# cheC – CheY-P phosphatase CheC, Bacillus subtilis

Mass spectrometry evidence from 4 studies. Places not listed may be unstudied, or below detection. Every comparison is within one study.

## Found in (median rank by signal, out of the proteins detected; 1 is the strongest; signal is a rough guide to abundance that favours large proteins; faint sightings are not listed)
* cultured cells | #1000 of 1700 (3 studies, 880 to 1100)
* pellicle biofilm | #1500 of 2500 (1 study)

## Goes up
* Bacillus subtilis strain 168 (KM0) cells grown in mineral salt medium; 75 g/L surfactin (10 min) vs untreated: 1.6× (n=3)

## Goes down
* pellicle biofilm of Bacillus subtilis NCIB 3610; 20 h vs 8 h of biofilm growth: 4.4× (n=3)
* pellicle biofilm of Bacillus subtilis NCIB 3610; 32 h vs 8 h of biofilm growth: 6.3× (n=3)